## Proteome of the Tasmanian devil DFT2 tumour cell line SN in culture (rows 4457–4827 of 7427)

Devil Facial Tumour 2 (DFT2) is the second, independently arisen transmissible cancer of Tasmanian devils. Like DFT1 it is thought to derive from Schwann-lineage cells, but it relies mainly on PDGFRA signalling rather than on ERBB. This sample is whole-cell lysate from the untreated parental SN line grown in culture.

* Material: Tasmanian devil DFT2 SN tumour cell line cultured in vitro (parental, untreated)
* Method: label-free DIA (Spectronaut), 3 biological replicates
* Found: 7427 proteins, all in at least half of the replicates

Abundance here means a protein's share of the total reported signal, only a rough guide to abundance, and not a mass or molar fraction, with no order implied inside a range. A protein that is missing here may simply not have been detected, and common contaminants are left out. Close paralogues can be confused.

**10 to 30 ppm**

| symbol | description |
| --- | --- |
| A0A7N4NXP7 | Exoribonuclease phosphorolytic domain-containing protein |
| A0A7N4PSL0 | Uncharacterized protein |
| A0A7N4PYM0 | Arf-GAP domain-containing protein |
| A0A7N4V1D3 | GSKIP domain-containing protein |
| A0A7N4V4B4 | Chromo domain-containing protein |
| ABHD17B | Abhydrolase domain containing 17B, depalmitoylase |
| ACSF3 | Acyl-CoA synthetase family member 3 |
| ACYP2 | Acylphosphatase |
| AFDN | Afadin, adherens junction formation factor |
| AGPAT4 | 1-acylglycerol-3-phosphate O-acyltransferase 4 |
| AGRN | Agrin |
| AIF1L | EF-hand domain-containing protein |
| AJUBA | Ajuba LIM protein |
| AKAP11 | A-kinase anchoring protein 11 |
| ALDH1L1 | 10-formyltetrahydrofolate dehydrogenase |
| AMOTL2 | Angiomotin like 2 |
| ANAPC15 | Anaphase promoting complex subunit 15 |
| ANAPC5 | Anaphase-promoting complex subunit 5 |
| ANKRD28 | Ankyrin repeat domain 28 |
| ANO5 | Anoctamin |
| APTX | Aprataxin |
| ARAP3 | ArfGAP with RhoGAP domain, ankyrin repeat and PH domain 3 |
| ARHGEF16 | Rho guanine nucleotide exchange factor 16 |
| ARIH2 | RBR-type E3 ubiquitin transferase |
| ARMC10 | Armadillo repeat-containing domain-containing protein |
| ARNT | Aryl hydrocarbon receptor nuclear translocator |
| ASF1B | Anti-silencing function 1B histone chaperone |
| ASRGL1 | Isoaspartyl peptidase/L-asparaginase |
| ATM | Serine-protein kinase ATM |
| ATP1B2 | Sodium/potassium-transporting ATPase subunit beta |
| ATP6 | ATP synthase subunit a |
| ATP8A1 | Phospholipid-transporting ATPase |
| B4GALNT1 | Beta-1,4 N-acetylgalactosaminyltransferase |
| B4GALT7 | Beta-1,4-galactosyltransferase |
| BAK1 | BCL2 antagonist/killer 1 |
| BCL7A | BAF chromatin remodeling complex subunit BCL7A |
| BECN1 | Beclin-1 |
| BRAT1 | BRCA1 associated ATM activator 1 |
| BRI3BP | BRI3 binding protein |
| BRWD1 | Bromo domain-containing protein |
| BUB1B | BUB1 mitotic checkpoint serine/threonine kinase B |
| C1GALT1 | Glycoprotein-N-acetylgalactosamine 3-beta-galactosyltransferase 1 |
| CARNMT1 | Carnosine N-methyltransferase |
| CARNS1 | Uncharacterized protein |
| CBLB | E3 ubiquitin-protein ligase CBL |
| CC2D1A | Coiled-coil and C2 domain containing 1A |
| CCDC134 | Coiled-coil domain containing 134 |
| CCNB1 | G2/mitotic-specific cyclin-B1 |
| CDCA2 | PP1-binding domain-containing protein |
| CDH2 | Cadherin 2 |
| CDKN3 | Cyclin-dependent kinase inhibitor 3 |
| CERS5 | Ceramide synthase 5 |
| CERT1 | Ceramide transfer protein |
| CFAP298 | Cilia and flagella associated protein 298 |
| CFAP36 | Cilia- and flagella-associated protein 36 |
| CHCHD5 | IMS import disulfide relay-system CHCH-CHCH-like Cx9C domain-containing protein |
| CHD8 | Chromodomain-helicase-DNA-binding protein 8 |
| CHEK1 | Serine/threonine-protein kinase Chk1 |
| CHSY1 | Hexosyltransferase |
| CLCN6 | Chloride channel protein |
| CMC4 | C-X9-C motif containing 4 |
| CNOT11 | CCR4-NOT transcription complex subunit 11 |
| CNOT6L | poly(A)-specific ribonuclease |
| CRBN | Protein cereblon |
| CROCC | Ciliary rootlet coiled-coil, rootletin |
| CSNK1E | Casein kinase 1 epsilon |
| CSNK1G2 | non-specific serine/threonine protein kinase |
| CTDP1 | protein-serine/threonine phosphatase |
| CTPS2 | CTP synthase |
| CWF19L1 | CWF19 like cell cycle control factor 1 |
| CXXC1 | CXXC-type zinc finger protein 1 |
| DAB2IP | DAB2 interacting protein |
| DCAF1 | DDB1 and CUL4 associated factor 1 |
| DDB2 | DNA damage-binding protein 2 |
| DDHD2 | DDHD domain containing 2 |
| DENND2A | DENN domain containing 2A |
| DEPTOR | DEP domain containing MTOR interacting protein |
| DFFA | DNA fragmentation factor subunit alpha |
| DIAPH1 | Diaphanous related formin 1 |
| DIMT1 | rRNA adenine N(6)-methyltransferase |
| DMAC2L | Distal membrane arm assembly component 2 like |
| DMAP1 | DNA methyltransferase 1 associated protein 1 |
| DNMT3B | DNA (cytosine-5-)-methyltransferase |
| DPH1 | 2-(3-amino-3-carboxypropyl)histidine synthase subunit 1 |
| DPY19L4 | Dpy-19 like 4 |
| DR1 | Protein Dr1 |
| ECM1 | Extracellular matrix protein 1 |
| EIF5A2 | Eukaryotic translation initiation factor 5A |
| ELP5 | Elongator complex protein 5 |
| EMSY | Uncharacterized protein |
| ENO3 | phosphopyruvate hydratase |
| EPS8 | Epidermal growth factor receptor pathway substrate 8 |
| ERLIN1 | Erlin |
| ETS1 | ETS proto-oncogene 1, transcription factor |
| FADD | FAS-associated death domain protein |
| FAM193A | Family with sequence similarity 193 member A |
| FAM8A1 | Family with sequence similarity 8 member A1 |
| FANCD2 | FA complementation group D2 |
| FAP | Dipeptidyl peptidase 4 |
| FBN1 | Fibrillin 1 |
| FGD6 | FYVE, RhoGEF and PH domain containing 6 |
| FOSL2 | FOS like 2, AP-1 transcription factor subunit |
| G3VKC2 | TLE family member 2, transcriptional corepressor |
| GALK2 | Galactokinase 2 |
| GAREM1 | GRB2 associated regulator of MAPK1 subtype 1 |
| GAS1 | Growth arrest specific 1 |
| GGPS1 | Geranylgeranyl diphosphate synthase 1 |
| GLMN | Glomulin, FKBP associated protein |
| GOLM1 | Golgi membrane protein 1 |
| GPAM | Glycerol-3-phosphate acyltransferase 1, mitochondrial |
| GPATCH8 | G-patch domain containing 8 |
| GPR137B | G protein-coupled receptor 137B |
| GTF2E2 | Transcription initiation factor IIE subunit beta |
| GTF2H1 | General transcription factor IIH subunit 1 |
| GTF3C2 | General transcription factor IIIC subunit 2 |
| GTPBP6 | GTP binding protein 6 (putative) |
| HABP4 | Hyaluronan binding protein 4 |
| HARS2 | histidine--tRNA ligase |
| HDAC5 | Histone deacetylase |
| HDDC2 | 5'-deoxynucleotidase HDDC2 |
| HDHD3 | Haloacid dehalogenase-like hydrolase domain-containing protein 3 |
| HEATR5B | HEAT repeat containing 5B |
| HPCAL1 | Hippocalcin like 1 |
| HPS6 | HPS6 biogenesis of lysosomal organelles complex 2 subunit 3 |
| HTATSF1 | RRM domain-containing protein |
| IFT122 | Intraflagellar transport 122 |
| IFT140 | Intraflagellar transport 140 |
| IFT22 | Intraflagellar transport 22 |
| IFT27 | Intraflagellar transport 27 |
| IFT74 | Intraflagellar transport 74 |
| INTS6 | Integrator complex subunit 6 |
| ISG20L2 | Exonuclease domain-containing protein |
| ITGB2 | Integrin beta |
| JUN | Jun proto-oncogene, AP-1 transcription factor subunit |
| KANK2 | KN motif and ankyrin repeat domains 2 |
| KAT5 | Histone acetyltransferase |
| KBTBD8 | Kelch repeat and BTB domain containing 8 |
| KCTD1 | Potassium channel tetramerization domain containing 1 |
| KHK | Ketohexokinase |
| KIAA1614 | PDZ domain-containing protein |
| KIDINS220 | Kinase D interacting substrate 220 |
| KIFAP3 | Kinesin associated protein 3 |
| LAD1 | Ladinin 1 |
| LEO1 | RNA polymerase-associated protein LEO1 |
| LGMN | Legumain |
| LMBRD1 | LMBR1 domain containing 1 |
| LOC100913235 | 2-iminobutanoate/2-iminopropanoate deaminase |
| LOC100915258 | Golgi pH regulator |
| LOC100915643 | Inositol monophosphatase domain containing 1 |
| LOC100926699 | non-specific serine/threonine protein kinase |
| LOC100926719 | Leucine-rich repeat-containing protein 14 |
| LOC100927256 | Myotubularin phosphatase domain-containing protein |
| LOC100927409 | Protein kinase domain-containing protein |
| LOC100929190 | Carboxylic ester hydrolase |
| LOC100932448 | ABC transporter domain-containing protein |
| LOC100932624 | Zinc finger with KRAB and SCAN domains 8 |
| LOC100934370 | Dol-P-Glc:Glc(2)Man(9)GlcNAc(2)-PP-Dol alpha-1,2-glucosyltransferase |
| LOC100934794 | POM121 transmembrane nucleoporin C |
| LOC111718933 | Uncharacterized protein |
| LOC111719596 | Cytochrome P450 family 4 subfamily F member 22 |
| LOC116422890 | Protein phosphatase 1 regulatory subunit 37 |
| LOXL2 | Lysyl oxidase homolog |
| LRCH2 | Leucine rich repeats and calponin homology domain containing 2 |
| MACIR | Macrophage immunometabolism regulator |
| MAD1L1 | Mitotic arrest deficient 1 like 1 |
| MAN1B1 | alpha-1,2-Mannosidase |
| MAP3K7 | Mitogen-activated protein kinase kinase kinase 7 |
| MAP4K5 | Mitogen-activated protein kinase kinase kinase kinase 5 |
| MARK2 | Microtubule affinity regulating kinase 2 |
| MBNL2 | Muscleblind like splicing regulator 2 |
| MCFD2 | EF-hand domain-containing protein |
| MCU | Calcium uniporter protein |
| MCUR1 | Mitochondrial calcium uniporter regulator 1 |
| MEAF6 | Chromatin modification-related protein MEAF6 |
| MED22 | Mediator of RNA polymerase II transcription subunit 22 |
| MED27 | Mediator of RNA polymerase II transcription subunit 27 |
| MEGF10 | Multiple EGF like domains 10 |
| METTL26 | Methyltransferase like 26 |
| MEX3B | RING-type domain-containing protein |
| MIA2 | MIA SH3 domain ER export factor 2 |
| MICALL2 | MICAL like 2 |
| MIDEAS | Mitotic deacetylase associated SANT domain protein |
| MIOS | GATOR complex protein MIO zinc-ribbon like domain-containing protein |
| MRPL51 | Large ribosomal subunit protein mL51 |
| MRPS10 | Small ribosomal subunit protein uS10m |
| MTFR1L | Mitochondrial fission regulator |
| MTM1 | Phosphatidylinositol-3,5-bisphosphate 3-phosphatase |
| MVB12B | Multivesicular body subunit 12B |
| MYO10 | Myosin X |
| MYO9A | Myosin IXA |
| NARS2 | asparagine--tRNA ligase |
| NAXD | ATP-dependent (S)-NAD(P)H-hydrate dehydratase |
| NCBP2 | Nuclear cap-binding protein subunit 2 |
| NDFIP1 | Nedd4 family interacting protein 1 |
| NDUFAF4 | NADH dehydrogenase [ubiquinone] 1 alpha subcomplex assembly factor 4 |
| NEDD1 | NEDD1 gamma-tubulin ring complex targeting factor |
| NFATC1 | Nuclear factor of activated T cells 1 |
| NFYA | Nuclear transcription factor Y subunit |
| NGDN | Neuroguidin |
| NOTCH1 | Neurogenic locus notch homolog protein 1 |
| NSMCE4A | Non-structural maintenance of chromosomes element 4 |
| NUDT9 | Nudix hydrolase 9 |
| OGFOD2 | 2-oxoglutarate and iron dependent oxygenase domain containing 2 |
| OPHN1 | Oligophrenin-1 |
| OSTM1 | Osteoclastogenesis associated transmembrane protein 1 |
| OTUD6B | ubiquitinyl hydrolase 1 |
| PACC1 | Proton-activated chloride channel |
| PAK4 | non-specific serine/threonine protein kinase |
| PANX1 | Pannexin |
| PAPOLG | polynucleotide adenylyltransferase |
| PARP3 | Poly [ADP-ribose] polymerase |
| PARS2 | proline--tRNA ligase |
| PCIF1 | Phosphorylated CTD interacting factor 1 |
| PDCL | Phosducin like |
| PDF | Peptide deformylase |
| PDPK1 | 3-phosphoinositide-dependent protein kinase 1 |
| PDSS2 | Decaprenyl diphosphate synthase subunit 2 |
| PEX11G | Peroxisomal biogenesis factor 11 gamma |
| PFDN5 | Prefoldin subunit 5 |
| PFKM | ATP-dependent 6-phosphofructokinase |
| PHC3 | Polyhomeotic homolog 3 |
| PHLDB2 | Pleckstrin homology like domain family B member 2 |
| PHYH | phytanoyl-CoA dioxygenase |
| PI4K2B | Phosphatidylinositol 4-kinase type 2 |
| PIEZO1 | Piezo-type mechanosensitive ion channel component |
| PLEKHG4B | Pleckstrin homology and RhoGEF domain containing G4B |
| PLXNA2 | Plexin A2 |
| PLXNB1 | Sema domain-containing protein |
| PMEPA1 | Prostate transmembrane protein, androgen induced 1 |
| POLA2 | DNA polymerase alpha subunit B |
| POLD3 | DNA polymerase delta subunit 3 |
| POLE4 | Transcription factor CBF/NF-Y/archaeal histone domain-containing protein |
| PPIL4 | Peptidyl-prolyl cis-trans isomerase |
| PREX1 | Phosphatidylinositol-3,4,5-trisphosphate dependent Rac exchange factor 1 |
| PRKCI | Protein kinase C iota type |
| PRPF39 | Pre-mRNA processing factor 39 |
| PSMG4 | Proteasome assembly chaperone 4 |
| PTAR1 | Protein prenyltransferase alpha subunit repeat containing 1 |
| PTCD1 | Pentatricopeptide repeat domain 1 |
| PTPRO | protein-tyrosine-phosphatase |
| RAB24 | RAB24, member RAS oncogene family |
| RAB27A | small monomeric GTPase |
| RAB29 | Ras-related protein Rab |
| RAB30 | RAB30, member RAS oncogene family |
| RAB9A | RAB9A, member RAS oncogene family |
| RAF1 | non-specific serine/threonine protein kinase |
| RALBP1 | RalA binding protein 1 |
| RALGAPB | Rap-GAP domain-containing protein |
| RANBP10 | RAN binding protein 10 |
| RAPGEF1 | Rap guanine nucleotide exchange factor 1 |
| RAPGEF2 | Rap guanine nucleotide exchange factor 2 |
| RAPGEF6 | Rap guanine nucleotide exchange factor 6 |
| RBM41 | RRM domain-containing protein |
| RBSN | Rabenosyn, RAB effector |
| RCBTB2 | RCC1 and BTB domain containing protein 2 |
| RDH12 | Retinol dehydrogenase 12 |
| RETREG1 | Reticulophagy regulator 1 |
| REXO4 | RNA exonuclease 4 |
| RIC1 | Protein RIC1 homolog |
| RIMOC1 | RAB7A interacting MON1-CCZ1 complex subunit 1 |
| RIPOR1 | RHO family interacting cell polarization regulator 1 |
| RNASEL | Ribonuclease L |
| RND3 | Rho-related GTP-binding protein RhoE |
| RNF123 | RING-type E3 ubiquitin transferase |
| RNF167 | RING-type E3 ubiquitin transferase |
| RNF31 | RBR-type E3 ubiquitin transferase |
| RNF40 | E3 ubiquitin protein ligase |
| RRP8 | Ribosomal RNA-processing protein 8 |
| RTN4IP1 | Reticulon 4 interacting protein 1 |
| RYBP | RanBP2-type domain-containing protein |
| S1PR2 | Sphingosine-1-phosphate receptor 2 |
| SATB2 | DNA-binding protein SATB |
| SCRN3 | Secernin 3 |
| SECISBP2 | SECIS binding protein 2 |
| SERINC1 | Serine incorporator 1 |
| SERINC5 | Serine incorporator 5 |
| SETD7 | SET domain containing 7, histone lysine methyltransferase |
| SGPP1 | Sphingosine-1-phosphate phosphatase 1 |
| SHQ1 | Protein SHQ1 homolog |
| SIDT2 | SID1 transmembrane family member 2 |
| SIPA1L2 | Signal induced proliferation associated 1 like 2 |
| SLAIN2 | SLAIN motif family member 2 |
| SLBP | Stem-loop binding protein |
| SLC25A17 | Solute carrier family 25 member 17 |
| SLC38A10 | Solute carrier family 38 member 10 |
| SLC39A6 | Solute carrier family 39 member 6 |
| SLC7A6 | Solute carrier family 7 member 6 |
| SLU7 | Pre-mRNA-splicing factor SLU7 |
| SMG5 | Nonsense-mediated mRNA decay factor |
| SNAPIN | SNARE-associated protein Snapin |
| SNCG | Gamma-synuclein |
| SOGA1 | Suppressor of glucose, autophagy associated 1 |
| SOX2 | SRY-box transcription factor 2 |
| SPAG5 | Sperm associated antigen 5 |
| SPART | MIT domain-containing protein |
| SPG7 | SPG7 matrix AAA peptidase subunit, paraplegin |
| SPIN1 | Spindlin 1 |
| SPTB | Spectrin beta chain |
| ST3GAL2 | ST3 beta-galactoside alpha-2,3-sialyltransferase 2 |
| ST7 | Suppression of tumorigenicity 7 |
| STARD7 | StAR related lipid transfer domain containing 7 |
| STAT6 | Signal transducer and activator of transcription |
| STIM2 | Stromal interaction molecule 2 |
| STX17 | Syntaxin 17 |
| STX2 | Syntaxin 2 |
| SUGP2 | SURP and G-patch domain containing 2 |
| SYNE3 | Spectrin repeat containing nuclear envelope family member 3 |
| TACC3 | Transforming acidic coiled-coil-containing protein C-terminal domain-containing protein |
| TAF3 | TATA-box binding protein associated factor 3 |
| TAOK3 | TAO kinase 3 |
| TAP2 | ABC-type antigen peptide transporter |
| TAZ | Tafazzin family protein |
| TBPL1 | TATA box-binding protein-like 1 |
| TCTN1 | Tectonic family member 1 |
| TEC | Tyrosine-protein kinase |
| TGFB1I1 | Transforming growth factor beta-1-induced transcript 1 protein |
| THEM6 | Thioesterase superfamily member 6 |
| TIMM10B | Mitochondrial import inner membrane translocase subunit |
| TIMM21 | Mitochondrial import inner membrane translocase subunit Tim21 |
| TMCO1 | Calcium load-activated calcium channel |
| TMEM161A | Transmembrane protein 161A |
| TMEM181 | Transmembrane protein 181 |
| TMEM199 | Transmembrane protein 199 |
| TOMM7 | Mitochondrial import receptor subunit TOM7 homolog |
| TOR2A | Torsin |
| TRAF2 | TNF receptor-associated factor |
| TRIP11 | Thyroid hormone receptor interactor 11 |
| TSC1 | TSC complex subunit 1 |
| TSC2 | TSC complex subunit 2 |
| TTC21B | Tetratricopeptide repeat domain 21B |
| TTC39B | Tetratricopeptide repeat protein 39B |
| TTC39C | Tetratricopeptide repeat domain 39C |
| TWSG1 | Twisted gastrulation BMP signaling modulator 1 |
| TXNRD3 | thioredoxin-disulfide reductase |
| TYK2 | Tyrosine-protein kinase |
| TYMS | Thymidylate synthase |
| UBAC2 | UBA domain containing 2 |
| UBAP1 | Ubiquitin associated protein 1 |
| UBE2G1 | Ubiquitin conjugating enzyme E2 G1 |
| UBN2 | Ubinuclein 2 |
| UPP1 | Uridine phosphorylase |
| URB2 | URB2 ribosome biogenesis homolog |
| USF2 | Upstream transcription factor 2, c-fos interacting |
| VAT1L | Enoyl reductase (ER) domain-containing protein |
| VCPIP1 | ubiquitinyl hydrolase 1 |
| VIRMA | Vir like m6A methyltransferase associated |
| VPS26C | VPS26 endosomal protein sorting factor C |
| VPS37A | VPS37A subunit of ESCRT-I |
| VPS37B | VPS37B subunit of ESCRT-I |
| VPS8 | VPS8 subunit of CORVET complex |
| WDFY3 | WD repeat and FYVE domain containing 3 |
| WDR19 | WD repeat domain 19 |
| WDR54 | WD repeat domain 54 |
| WDR55 | WD repeat-containing protein 55 |
| WDR76 | WD repeat-containing protein 76 |
| WIPF1 | WAS/WASL interacting protein family member 1 |
| WWP1 | E3 ubiquitin-protein ligase |
| XIRP1 | Xin actin binding repeat containing 1 |
| XRCC1 | X-ray repair cross complementing 1 |
| YAF2 | RanBP2-type domain-containing protein |
| YIF1B | Protein YIF1 |
| YOD1 | Ubiquitin thioesterase OTU |
| YTHDC2 | RNA helicase |
| ZBTB7A | Zinc finger and BTB domain containing 7A |
| ZFP36L1 | mRNA decay activator protein ZFP36 |
| ZNF22 | C2H2-type domain-containing protein |
| ZNF346 | Zinc finger protein 346 |
| ZNF362 | C2H2-type domain-containing protein |
| ZNF532 | Zinc finger protein 532 |
| ZNF830 | Zinc finger protein 830 |
| ZNG1A | CobW C-terminal domain-containing protein |